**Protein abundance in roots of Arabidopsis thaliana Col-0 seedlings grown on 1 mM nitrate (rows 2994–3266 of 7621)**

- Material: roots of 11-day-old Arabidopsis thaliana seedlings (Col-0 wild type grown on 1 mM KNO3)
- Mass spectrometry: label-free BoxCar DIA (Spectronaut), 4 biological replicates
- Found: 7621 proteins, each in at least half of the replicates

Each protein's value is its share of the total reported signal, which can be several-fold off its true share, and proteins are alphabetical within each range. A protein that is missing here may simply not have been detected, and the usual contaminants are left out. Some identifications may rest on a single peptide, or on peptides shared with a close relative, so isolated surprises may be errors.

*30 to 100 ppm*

| gene | protein id | description |
| --- | --- | --- |
| 5MMP | Q9ZUJ5 | Metalloendoproteinase 5-MMP |
| AAE13 | Q8H151 | Malonate--CoA ligase |
| AAO4 | Q7G191 | Aldehyde oxidase 4 |
| ABCI20 | Q9LZ98 | ABC transporter I family member 20 |
| ACA4 | O22218 | Calcium-transporting ATPase 4, plasma membrane-type |
| AHP2 | Q9ZNV8 | Histidine-containing phosphotransfer protein 2 |
| ALA10 | Q9LI83 | Phospholipid-transporting ATPase 10 |
| ALKBH10B | Q9ZT92 | RNA demethylase ALKBH10B |
| ALY1 | Q8L773 | THO complex subunit 4A |
| AP3BA | Q9M2T1 | AP3-complex subunit beta-A |
| APC1 | Q9FLS8 | Calcium-dependent mitochondrial ATP-magnesium/phosphate carrier protein 1 |
| APR2 | P92981 | 5'-adenylylsulfate reductase 2, chloroplastic |
| ARL2 | Q9ZPX1 | ADP-ribosylation factor-like protein 2 |
| At1g02370 | Q9FZ24 | Pentatricopeptide repeat-containing protein At1g02370, mitochondrial |
| At1g03210 | AT1G03210 | Phenazine biosynthesis PhzC/PhzF protein |
| At1g13520 | AT1G13520 | (thale cress) hypothetical protein |
| At1g13930 | Q9XI93 | Nodulin-related protein 2 |
| AT1G14185 | AT1G14185 | Glucose-methanol-choline (GMC) oxidoreductase family protein |
| At1g14910 | P94017 | Putative clathrin assembly protein At1g14910 |
| At1g15370 | AT1G15370 | SNARE-like superfamily protein |
| At1g15860 | AT1G15860 | defective in cullin neddylation protein (DUF298) |
| AT1G19900 | AT1G19900 | glyoxal oxidase-related protein |
| At1g20050 | O48962 | Probable 3-beta-hydroxysteroid-Delta(8),Delta(7)-isomerase |
| At1g22750 | AT1G22750 | transmembrane protein |
| At1g23120 | AT1G23120 | Polyketide cyclase/dehydrase and lipid transport superfamily protein |
| AT1G24800 | AT1G24800 | F-box family protein |
| At1g27090 | AT1G27090 | glycine-rich protein |
| At1g27595 | AT1G27595 | symplekin |
| At1g28350 | F4HWL4 | Tyrosine--tRNA ligase 2, cytoplasmic |
| At1g28580 | Q9FXJ2 | GDSL esterase/lipase At1g28580 |
| At1g29180 | AT1G29180 | Cysteine/Histidine-rich C1 domain family protein |
| At1g30630 | Q9SA78 | Coatomer subunit epsilon-1 |
| AT1G48620 | AT1G48620 | high mobility group A5 |
| AT1G50120 | AT1G50120 | immunoglobulin |
| At1g63660 | AT1G63660 | GMP synthase (glutamine-hydrolyzing)%2C putative / glutamine amidotransferase |
| At1g67350 | AT1G67350 | NADH-ubiquinone oxidoreductase |
| At1g68410 | Q9M9C6 | Probable protein phosphatase 2C 15 |
| At1g68680 | AT1G68680 | SH3/FCH domain protein |
| At1g71210 | Q8GZA6 | Pentatricopeptide repeat-containing protein At1g71210, mitochondrial |
| At1g76200 | Q8LDK3 | NADH dehydrogenase [ubiquinone] 1 beta subcomplex subunit 2 |
| At1g77520 | AT1G77520 | O-methyltransferase family protein |
| At1g80500 | AT1G80500 | SNARE-like superfamily protein |
| At2g02570 | AT2G02570 | nucleic acid binding/RNA binding protein |
| At2g15830 | AT2G15830 | At2g15830 |
| At2g15860 | AT2G15860 | BAT2 domain protein |
| At2g20410 | AT2G20410 | RNA-binding ASCH domain protein |
| At2g26780 | AT2G26780 | ARM repeat superfamily protein |
| At2g28430 | AT2G28430 | zinc finger%2C C3HC4 type family protein |
| At2g31350 | Q9SID3 | Hydroxyacylglutathione hydrolase 2, mitochondrial |
| At2g35810 | AT2G35810 | ureidoglycolate hydrolase |
| At2g40660 | AT2G40660 | Nucleic acid-binding%2C OB-fold-like protein |
| At2g41900 | P93755 | Zinc finger CCCH domain-containing protein 30 |
| At2g45300 | P05466 | 3-phosphoshikimate 1-carboxyvinyltransferase, chloroplastic |
| At2g47250 | O22899 | Probable pre-mRNA-splicing factor ATP-dependent RNA helicase DEAH3 |
| At3g01380 | AT3G01380 | sulfatase and phosphatidylinositolglycan class N domain-containing protein |
| At3g03060 | AT3G03060 | P-loop containing nucleoside triphosphate hydrolases superfamily protein |
| At3g03340 | AT3G03340 | LUC7 related protein |
| At3g05900 | AT3G05900 | neurofilament protein-like protein |
| At3g07660 | AT3G07660 | flocculation protein (DUF1296) |
| At3g09540 | AT3G09540 | Pectin lyase-like superfamily protein |
| AT3G09690 | AT3G09690 | alpha/beta-Hydrolases superfamily protein |
| At3g11780 | AT3G11780 | MD-2-related lipid recognition domain-containing protein / ML domain-containing protein |
| At3g12650 | AT3G12650 | transmembrane protein |
| At3g15810 | Q9LVZ8 | Protein LURP-one-related 12 |
| At3g17940 | AT3G17940 | Galactose mutarotase-like superfamily protein |
| At3g21600 | AT3G21600 | Senescence/dehydration-associated protein-like protein |
| At3g24530 | AT3G24530 | AAA-type ATPase family protein / ankyrin repeat family protein |
| At3g26760 | AT3G26760 | NAD(P)-binding Rossmann-fold superfamily protein |
| At3g28720 | AT3G28720 | transmembrane protein |
| At3g30841 | AT3G30841 | Cofactor-independent phosphoglycerate mutase |
| At3g43540 | AT3G43540 | initiation factor 4F subunit (DUF1350) |
| At3g47040 | AT3G47040 | Glycosyl hydrolase family protein |
| At3g51050 | AT3G51050 | FG-GAP repeat-containing protein |
| At3g61270 | AT3G61270 | O-glucosyltransferase rumi-like protein (DUF821) |
| At4g01040 | AT4G01040 | Glycosyl hydrolase superfamily protein |
| At4g01990 | Q93WC5 | Pentatricopeptide repeat-containing protein At4g01990, mitochondrial |
| At4g06744 | Q8W3M4 | Uncharacterized protein At4g06744 |
| At4g08350 | Q9STN3 | Putative transcription elongation factor SPT5 homolog 1 |
| At4g12130 | Q8L733 | Putative transferase At4g12130, mitochondrial |
| AT4G12290 | AT4G12290 | Copper amine oxidase family protein |
| At4g12340 | AT4G12340 | copper ion binding protein |
| AT4G15020 | AT4G15020 | hAT transposon superfamily |
| At4g17790 | AT4G17790 | SNARE associated Golgi protein family |
| AT4G20760 | AT4G20760 | NAD(P)-binding Rossmann-fold superfamily protein |
| At4g35500 | AT4G35500 | Protein kinase superfamily protein |
| At4g36640 | AT4G36640 | Sec14p-like phosphatidylinositol transfer family protein |
| At4g38890 | Q9T0J6 | tRNA-dihydrouridine(47) synthase [NAD(P)(+)]-like |
| At4g39270 | AT4G39270 | Leucine-rich repeat protein kinase family protein |
| At5g06120 | AT5G06120 | ARM repeat superfamily protein |
| At5g08160 | AT5G08160 | serine/threonine protein kinase 3 |
| At5g10020 | Q0WR59 | Probable inactive receptor kinase At5g10020 |
| At5g12190 | Q9FMP4 | Splicing factor 3B subunit 6-like protein |
| AT5G14030 | AT5G14030 | translocon-associated protein beta (TRAPB) family protein |
| At5g18420 | AT5G18420 | CCR4-NOT transcription complex subunit |
| At5g19240 | Q84VZ5 | Uncharacterized GPI-anchored protein At5g19240 |
| At5g20870 | AT5G20870 | O-Glycosyl hydrolases family 17 protein |
| AT5G23200 | AT5G23200 |  |
| At5g24260 | AT5G24260 | prolyl oligopeptidase family protein |
| At5g26880 | AT5G26880 | tRNA (cytidine(34)-2'-O)-methyltransferase |
| At5g27410 | Q9ASR4 | Branched-chain-amino-acid aminotransferase-like protein 2 |
| At5g39970 | AT5G39970 | catalytics |
| At5g42720 | AT5G42720 | Glycosyl hydrolase family 17 protein |
| At5g45020 | AT5G45020 | Glutathione S-transferase family protein |
| At5g49530 | AT5G49530 | SIN-like family protein |
| At5g55530 | AT5G55530 | Calcium-dependent lipid-binding (CaLB domain) family protein |
| At5g57500 | AT5G57500 | Galactosyltransferase family protein |
| At5g58100 | AT5G58100 | transmembrane protein |
| At5g61240 | AT5G61240 | Leucine-rich repeat (LRR) family protein |
| At5g61990 | Q9FIT7 | Pentatricopeptide repeat-containing protein At5g61990, mitochondrial |
| At5g64650 | AT5G64650 | Ribosomal protein L17 family protein |
| At5g66675 | Q8GW16 | UPF0496 protein At5g66675 |
| ATG101 | F4K265 | Autophagy-related protein 101 |
| ATI1 | O82775 | ATG8-interacting protein 1 |
| AVT1C | F4IUW3 | Amino acid transporter AVT1C |
| BAGP1 | Q8W4D4 | BAG-associated GRAM protein 1 |
| BAT1 | Q9ZU50 | Amino-acid permease BAT1 |
| BCE2 | Q9M7Z1 | Lipoamide acyltransferase component of branched-chain alpha-keto acid dehydrogenase complex, mitochondrial |
| BHP | Q93Z30 | Serine/threonine-protein kinase 12 |
| BIA1 | O23393 | BAHD acyltransferase BIA1 |
| BIG1 | F4JSZ5 | Brefeldin A-inhibited guanine nucleotide-exchange protein 1 |
| BRIX1-2 | Q9C928 | Ribosome biogenesis protein BRX1 homolog 2 |
| BT1 | Q9SUV1 | Adenine nucleotide transporter BT1, chloroplastic/mitochondrial |
| BXL4 | Q9FLG1 | Beta-D-xylosidase 4 |
| C50 | Q8GUN6 | Chaperone protein dnaJ 50 |
| CAN1 | F4IZC5 | Staphylococcal-like nuclease CAN1 |
| CASP3 | Q9ZQI2 | Casparian strip membrane protein 3 |
| CCR2 | Q9SAH9 | Cinnamoyl-CoA reductase 2 |
| CES101 | Q9LW83 | G-type lectin S-receptor-like serine/threonine-protein kinase CES101 |
| CESA8 | Q8LPK5 | Cellulose synthase A catalytic subunit 8 [UDP-forming] |
| CID11 | Q9LPI5 | Polyadenylate-binding protein-interacting protein 11 |
| CLPP3 | Q9SXJ6 | ATP-dependent Clp protease proteolytic subunit 3, chloroplastic |
| CLT1 | Q058P6 | Protein CLT1, chloroplastic |
| CM2 | Q9S7H4 | Chorismate mutase 2 |
| COG7 | Q9FGN0 | Conserved oligomeric Golgi complex subunit 7 |
| COPT5 | Q93VM8 | Copper transporter 5 |
| COQ3 | O49354 | Ubiquinone biosynthesis O-methyltransferase, mitochondrial |
| CP29B | Q9ZUU4 | RNA-binding protein CP29B, chloroplastic |
| CPK23 | Q9M101 | Calcium-dependent protein kinase 23 |
| CSN3 | Q8W575 | COP9 signalosome complex subunit 3 |
| CSP3 | Q94C69 | Cold shock domain-containing protein 3 |
| CYP59 | Q6Q151 | Peptidyl-prolyl cis-trans isomerase CYP59 |
| CYP82C2 | O49394 | Xanthotoxin 5-hydroxylase CYP82C2 |
| DBP | O80837 | Remorin |
| DLD | Q94AX4 | D-lactate dehydrogenase [cytochrome], mitochondrial |
| DMR6 | Q9FLV0 | Protein DOWNY MILDEW RESISTANCE 6 |
| DPL1 | Q9C509 | Sphingosine-1-phosphate lyase |
| DPMS1 | Q9LM93 | Dolichol-phosphate mannosyltransferase subunit 1 |
| DTX12 | Q8L731 | Protein DETOXIFICATION 12 |
| DTX19 | Q9LUH2 | Protein DETOXIFICATION 19 |
| EDA30 | F4J2C8 | Protein EMBRYO SAC DEVELOPMENT ARREST 30 |
| EMB2731 | Q9FG71 | ER membrane protein complex subunit 8/9 homolog |
| ESD4 | Q94F30 | Ubiquitin-like-specific protease ESD4 |
| ETFB | Q9LSW8 | Electron transfer flavoprotein subunit beta, mitochondrial |
| ETG1 | Q501D5 | Mini-chromosome maintenance complex-binding protein |
| EXO70B2 | Q9LMJ4 | Exocyst complex component EXO70B2 |
| FBA4 | F4KGQ0 | Fructose-bisphosphate aldolase 4, cytosolic |
| FCLY | P57681 | Farnesylcysteine lyase |
| FDH1 | Q9S7E4 | Formate dehydrogenase, chloroplastic/mitochondrial |
| FRS8 | Q9S793 | Protein FAR1-RELATED SEQUENCE 8 |
| FRS9 | Q9SZL7 | Protein FAR1-RELATED SEQUENCE 9 |
| FTIP3 | Q9M2R0 | FT-interacting protein 3 |
| GALAK | Q8VYG2 | Galacturonokinase |
| GCR1 | O04714 | G-protein coupled receptor 1 |
| GER1 | O49213 | GDP-L-fucose synthase 1 |
| GK3 | Q94JM2 | Guanylate kinase 3, chloroplastic |
| GLX2-4 | Q8LDW8 | Probable hydroxyacylglutathione hydrolase 2, chloroplastic |
| GMD1 | Q9SNY3 | GDP-mannose 4,6 dehydratase 1 |
| GRF8 | P48348 | 14-3-3-like protein G-BOX factor 14 kappa |
| GSA2 | Q42522 | Glutamate-1-semialdehyde 2,1-aminomutase 2, chloroplastic |
| GSNAP | Q9SPE5 | Gamma-soluble NSF attachment protein |
| GSTF2 | P46422 | Glutathione S-transferase F2 |
| GSTU27 | Q9LZG7 | Glutathione S-transferase U27 |
| HAL3A | Q9SWE5 | Phosphopantothenoylcysteine decarboxylase |
| HGO | Q9ZRA2 | Homogentisate 1,2-dioxygenase |
| HIPP34 | Q0WV37 | Heavy metal-associated isoprenylated plant protein 34 |
| HIR1 | Q9FM19 | Hypersensitive-induced response protein 1 |
| HOS1 | Q84JU6 | E3 ubiquitin-protein ligase HOS1 |
| IDH2 | P93032 | Isocitrate dehydrogenase [NAD] regulatory subunit 2, mitochondrial |
| INO80 | Q8RXS6 | Chromatin-remodeling ATPase INO80 |
| IRE3 | F4HYG2 | Probable serine/threonine protein kinase IRE3 |
| IREH1 | F4J6F6 | Probable serine/threonine protein kinase IREH1 |
| IRX10 | Q9FZJ1 | Probable beta-1,4-xylosyltransferase IRX10 |
| KCS11 | O48780 | 3-ketoacyl-CoA synthase 11 |
| KELP | O65155 | RNA polymerase II transcriptional coactivator KELP |
| KIN14A | Q9LX99 | Kinesin-like protein KIN-14A |
| KIN2 | P31169 | Stress-induced protein KIN2 |
| KIP | Q6IMT0 | Protein KINKY POLLEN |
| LARP1A | Q940X9 | La-related protein 1A |
| LCBK1 | Q9LRB0 | Sphingoid long-chain bases kinase 1 |
| LYK4 | O64825 | LysM domain receptor-like kinase 4 |
| MBF1B | Q9LXT3 | Multiprotein-bridging factor 1b |
| MCCA | Q42523 | Methylcrotonoyl-CoA carboxylase subunit alpha, mitochondrial |
| MED25 | Q7XYY2 | Mediator of RNA polymerase II transcription subunit 25 |
| MIND1 | Q9MBA2 | Septum site-determining protein minD homolog, chloroplastic |
| MitHPPK/DHPS | Q9SZV3 | Folate synthesis bifunctional protein, mitochondrial |
| MKP1 | Q9C5S1 | Protein-tyrosine-phosphatase MKP1 |
| MLO12 | O80961 | MLO-like protein 12 |
| MLP165 | Q9C7I7 | MLP-like protein 165 |
| MOCS3 | Q9ZNW0 | Adenylyltransferase and sulfurtransferase MOCS3 |
| MOR1 | Q94FN2 | Protein MOR1 |
| MSBP1 | Q9XFM6 | Membrane steroid-binding protein 1 |
| MSI1 | O22467 | Histone-binding protein MSI1 |
| NAP1;2 | Q9ZUP3 | Nucleosome assembly protein 1;2 |
| NHL3 | Q9FNH6 | NDR1/HIN1-like protein 3 |
| NRP2 | Q8LC68 | NAP1-related protein 2 |
| NRPB3 | Q39211 | DNA-directed RNA polymerases II, IV and V subunit 3 |
| NUDT14 | Q9SZ63 | Nudix hydrolase 14, chloroplastic |
| OTU5 | Q9LYC7 | OVARIAN TUMOR DOMAIN-containing deubiquitinating enzyme 5 |
| OVA5 | Q9LJE2 | Lysine--tRNA ligase, chloroplastic/mitochondrial |
| P4H1 | Q9ZW86 | Prolyl 4-hydroxylase 1 |
| P5CSA | P54887 | Delta-1-pyrroline-5-carboxylate synthase A |
| PAB8 | Q9FXA2 | Polyadenylate-binding protein 8 |
| PAI2 | Q42527 | N-(5'-phosphoribosyl)anthranilate isomerase 2, chloroplastic |
| PAPP5 | Q84XU2 | Serine/threonine-protein phosphatase 5 |
| PCMP-E99 | Q9XE98 | Pentatricopeptide repeat-containing protein At4g04370 |
| PER7 | Q9SY33 | Peroxidase 7 |
| PEX22 | Q9LSX7 | Peroxisome biogenesis protein 22 |
| PFD6 | Q2HIK4 | Prefoldin subunit 6 |
| PFK1 | Q9M0F9 | ATP-dependent 6-phosphofructokinase 1 |
| PHT1-1 | Q8VYM2 | Inorganic phosphate transporter 1-1 |
| PIP1-1 | P61837 | Aquaporin PIP1-1 |
| PME24 | Q9SG77 | Putative pectinesterase/pectinesterase inhibitor 24 |
| PMRT15 | Q8GWT4 | Protein arginine N-methyltransferase 1.5 |
| PP2A1 | Q07099 | Serine/threonine-protein phosphatase PP2A-1 catalytic subunit |
| PPA2 | P21216 | Soluble inorganic pyrophosphatase 2 |
| PPT1 | Q8RXN3 | Phosphoenolpyruvate/phosphate translocator 1, chloroplastic |
| PRA1D | P93829 | PRA1 family protein D |
| PRA1F2 | Q9C889 | PRA1 family protein F2 |
| PSD | Q7PC79 | Exportin-T |
| PUMY | Q84K35 | Pseudouridine-5'-phosphate glycosidase |
| QSOX1 | Q8W4J3 | Sulfhydryl oxidase 1 |
| QSOX2 | Q9ZU40 | Sulfhydryl oxidase 2 |
| RABA1A | P28185 | Ras-related protein RABA1a |
| RAD23B | Q84L33 | Ubiquitin receptor RAD23b |
| RBSK | A1A6H3 | Ribokinase |
| RDL2 | Q9LT77 | Probable cysteine protease RDL2 |
| RGLG1 | Q9SS90 | E3 ubiquitin-protein ligase RGLG1 |
| RGXT3 | Q9FXA7 | UDP-D-xylose:L-fucose alpha-1,3-D-xylosyltransferase 3 |
| RH51 | Q9LIH9 | DEAD-box ATP-dependent RNA helicase 51 |
| RH8 | Q8RXK6 | DEAD-box ATP-dependent RNA helicase 8 |
| RHM3 | Q9LH76 | Trifunctional UDP-glucose 4,6-dehydratase/UDP-4-keto-6-deoxy-D-glucose 3,5-epimerase/UDP-4-keto-L-rhamnose-reductase RHM3 |
| RIN1 | Q9FMR9 | RuvB-like protein 1 |
| RPA1A | Q9SKI4 | Replication protein A 70 kDa DNA-binding subunit A |
| RPL19B | Q9LUQ6 | Large ribosomal subunit protein eL19z |
| RPS26A | P49206 | Small ribosomal subunit protein eS26y |
| RPS26C | Q9LYK9 | Small ribosomal subunit protein eS26x |
| RST1 | Q7XZF5 | Protein RST1 |
| SMC5 | Q9LFS8 | Structural maintenance of chromosomes protein 5 |
| SPPA | Q9C9C0 | Serine protease SPPA, chloroplastic |
| SQD2 | Q8S4F6 | Sulfoquinovosyl transferase SQD2 |
| SUC4 | Q9FE59 | Sucrose transport protein SUC4 |
| TBL16 | F4K5L5 | Protein trichome birefringence-like 16 |
| TET6 | Q9C7C1 | Tetraspanin-6 |
| THAS1 | Q9FI37 | Thalianol synthase 1 |
| THF1 | Q9SKT0 | Protein THYLAKOID FORMATION 1, chloroplastic |
| TIC32 | A2RVM0 | Short-chain dehydrogenase TIC 32, chloroplastic |
| TIF3K1 | Q9SZA3 | Eukaryotic translation initiation factor 3 subunit K |
| TIO | Q2QAV0 | Serine/threonine-protein kinase TIO |
| TMN10 | Q8RWW1 | Transmembrane 9 superfamily member 10 |
| TOC159 | O81283 | Translocase of chloroplast 159, chloroplastic |
| TOL9 | Q8L860 | TOM1-like protein 9 |
| TPS5 | O23617 | Alpha,alpha-trehalose-phosphate synthase [UDP-forming] 5 |
| TUBG1 | P38557 | Tubulin gamma-1 chain |
| UBP24 | Q9FPS3 | Ubiquitin carboxyl-terminal hydrolase 24 |
| UGT76C2 | Q9FIA0 | UDP-glycosyltransferase 76C2 |
| UKL1 | Q9FKS0 | Uridine/cytidine kinase UKL1, chloroplastic |
| UKL4 | O65583 | Uridine kinase-like protein 4 |
| VPS33 | Q94KJ7 | Vacuolar protein-sorting-associated protein 33 homolog |
| VPS51 | Q0WQ75 | Vacuolar protein sorting-associated protein 51 homolog |
| WHY2 | Q8VYF7 | Single-stranded DNA-binding protein WHY2, mitochondrial |
| WPP2 | Q9C500 | WPP domain-containing protein 2 |
| XTH31 | P93046 | Xyloglucan endotransglucosylase/hydrolase protein 31 |
| YAO | Q9M0V4 | U3 snoRNP-associated protein-like YAO |